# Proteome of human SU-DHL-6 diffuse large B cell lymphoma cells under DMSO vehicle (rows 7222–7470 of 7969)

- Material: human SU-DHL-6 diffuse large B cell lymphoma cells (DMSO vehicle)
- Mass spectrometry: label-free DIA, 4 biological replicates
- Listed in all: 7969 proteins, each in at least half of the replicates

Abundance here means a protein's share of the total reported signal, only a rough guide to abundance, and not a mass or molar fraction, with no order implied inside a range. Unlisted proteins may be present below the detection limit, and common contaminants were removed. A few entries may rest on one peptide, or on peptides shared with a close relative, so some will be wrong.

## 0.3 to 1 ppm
gene,protein id
ABHD18,Q0P651
ACP6,Q9NPH0
ADAT3,Q96EY9
ADCY9,O60503
AFF1,P51825
AGPAT4,Q9NRZ5
AKNA,Q7Z591
ALG12,Q9BV10
ALKBH6,Q3KRA9
ANGEL1,Q9UNK9
ANKRD11,Q6UB99
ANKRD13D,Q6ZTN6
ANKRD50,Q9ULJ7
ANKRD54,Q6NXT1
AP3S2,P59780
ARB2A,Q8WUF8
ARHGAP12,Q8IWW6
ARHGAP26,Q9UNA1
ARMC5,Q96C12
ARMCX5,Q6P1M9
ARSA,P15289
ASB7,Q9H672
ASXL2,Q76L83
ATG14,Q6ZNE5
ATP10D,Q9P241
ATRIP,Q8WXE1
AUH,Q13825
BAK1,Q16611
BBS7,Q8IWZ6
BCAR3,O75815
BEND4,Q6ZU67
BRPF3,Q9ULD4
BTN3A3/BTN3A1/BTN3A2,O00478
CADM4,Q8NFZ8
CAPN15,O75808
CCDC106,Q9BWC9
CCDC167,Q9P0B6
CCDC90B,Q9GZT6
CD274,Q9NZQ7
CDIN1,Q9Y2V0
CDK16,Q00536
CDK17,Q00537
CDK18,Q07002
CEP20,Q96NB1
CEP290,O15078
CERK,Q8TCT0
CHD6,Q8TD26
CHI3L2,Q15782
CHST12,Q9NRB3
CLMN,Q96JQ2
CNTRL,Q7Z7A1
COL10A1,Q03692
COMMD10,Q9Y6G5
COMMD6,Q7Z4G1
CPAP,Q9HC77
CRTC2,Q53ET0
CTDSP2,O14595
CUL9,Q8IWT3
CYREN,Q9BWK5
CYTH2,Q99418
DCAF10,Q5QP82
DCUN1D4,Q92564
DGAT1,O75907
DHDDS,Q86SQ9
DHRS1,Q96LJ7
DNAJB5,O75953
DRAM2,Q6UX65
DTWD1,Q8N5C7
DUSP22,Q9NRW4
DYNC2LI1,Q8TCX1
E2F2,Q14209
ECHDC3,Q96DC8
EDEM1,Q92611
ELF4,Q99607
ELOVL2,Q9NXB9
ELOVL5,Q9NYP7
ETS1,P14921
F10,P00742
FAAP100,Q0VG06
FAM118A,Q9NWS6
FARP2,O94887
FBLN1,P23142
FBXL17,Q9UF56
FBXL19,Q6PCT2
FBXW11,Q9UKB1
FGFRL1,Q8N441
FJX1,Q86VR8
FKRP,Q9H9S5
FOXN3,O00409
FPGT,O14772
FUT4,P22083
GLRX2,Q9NS18
GNB5,O14775
GORAB,Q5T7V8
GPATCH2L,Q9NWQ4
GPX3,P22352
GTDC1,Q4AE62
GUCD1,Q96NT3
GUCY1B1,Q02153
HABP4,Q5JVS0
HLA-DMA,P28067
HLA-DOA,P06340
ID4,P47928
IFFO1,Q0D2I5
IFIH1,Q9BYX4
IFT140,Q96RY7
IGLL5/IGLC2/IGLC3,P0DOX8
IL21R,Q9HBE5
ISM1,B1AKI9
KIFAP3,Q92845
KLHDC10,Q6PID8
KLHL12,Q53G59
KMT5C,Q86Y97
LAMB1,P07942
LGR6,Q9HBX8
LRRC28,Q86X40
MAML2,Q8IZL2
MAN2A2,P49641
MAPK12,P53778
MARCHF6,O60337
MBLAC1,A4D2B0
MBNL3,Q9NUK0
MBOAT2,Q6ZWT7
MFSD14A,Q96MC6
MFSD6,Q6ZSS7
MMADHC,Q9H3L0
MSANTD4,Q8NCY6
MTMR12,Q9C0I1
NAA80,Q93015
NAGA,P17050
NAPEPLD,Q6IQ20
NCK2,O43639
NDRG2,Q9UN36
NET1,Q7Z628
NIPA1,Q7RTP0
NKD2,Q969F2
NUDT7,P0C024
NXT2,Q9NPJ8
OGFOD3,Q6PK18
OGG1,O15527
PALM2AKAP2,Q9Y2D5
PALS1,Q8N3R9
PCGF1,Q9BSM1
PELI2,Q9HAT8
PEX10,O60683
PIGN,O95427
PNMA1,Q8ND90
POMGNT1,Q8WZA1
POP5,Q969H6
POTEI/POTEJ,P0CG38
PPM1D,O15297
PRKCQ,Q04759
PRMT2,P55345
PRR7,Q8TB68
PTS,Q03393
PVALB,P20472
RAB34,Q9BZG1
RAP2A,P10114
RAPGEF2,Q9Y4G8
RBM18,Q96H35
RCE1,Q9Y256
RNF168,Q8IYW5
RNF216,Q9NWF9
RPS6KB2,Q9UBS0
RRAD,P55042
RUSC2,Q8N2Y8
S100A1,P23297
SCML4,Q8N228
SFMBT2,Q5VUG0
SH2D2A,Q9NP31
SIAE,Q9HAT2
SIGIRR,Q6IA17
SIL1,Q9H173
SKI,P12755
SKIL,P12757
SLC25A28,Q96A46
SLC35F5,Q8WV83
SLC9A8,Q9Y2E8
SLFN13,Q68D06
SMIM24,O75264
SMURF2,Q9HAU4
SNX19,Q92543
SOWAHD,A6NJG2
SOX13,Q9UN79
ST13P4,Q8IZP2
SULF2,Q8IWU5
TADA2A,O75478
TAF1A,Q15573
TECPR2,O15040
TESK2,Q96S53
TFDP2,Q14188
TFPT,P0C1Z6
TGDS,O95455
TGIF2/TGIF1,Q9GZN2
THAP4,Q8WY91
TIMM9,Q9Y5J7
TIMP2,P16035
TMEM94,Q12767
TMUB2,Q71RG4
TNFAIP8L1,Q8WVP5
TNNI3K,Q59H18
TOPORS,Q9NS56
TPGS1,Q6ZTW0
TRAPPC14,Q8WVR3
TRIM14,Q14142
TRIM62,Q9BVG3
TRIM9,Q9C026
TRIO,O75962
TRMT2B,Q96GJ1
TSEN15,Q8WW01
TSTD2,Q5T7W7
TTC21B,Q7Z4L5
TTLL5,Q6EMB2
TUG1,A0A6I8PU40
TULP3,O75386
UACA,Q9BZF9
UBE3D,Q7Z6J8
UBXN2B,Q14CS0
UHMK1,Q8TAS1
UNG,P13051
UQCR11,O14957
USP30,Q70CQ3
USP42,Q9H9J4
USP9Y,O00507
VPS54,Q9P1Q0
WASHC2C,Q9Y4E1
WHR1,P49842
YY1AP1,Q9H869
ZBED4,O75132
ZBTB14,O43829
ZBTB44,Q8NCP5
ZBTB5,O15062
ZDHHC8,Q9ULC8
ZFYVE21,Q9BQ24
ZHX3,Q9H4I2
ZNF124,Q15973
ZNF182/ZNF382/ZNF684,P17025
ZNF219,Q9P2Y4
ZNF274/ZNF808/ZNF611/…,Q96GC6
ZNF317,Q96PQ6
ZNF507,Q8TCN5
ZNF518B,Q9C0D4
ZNF587/ZNF417,Q96SQ5
ZNF689,Q96CS4
ZNF7,P17097
ZNF773,Q6PK81
ZSCAN18,Q8TBC5
ZSCAN29,Q8IWY8
ZUP1,Q96AP4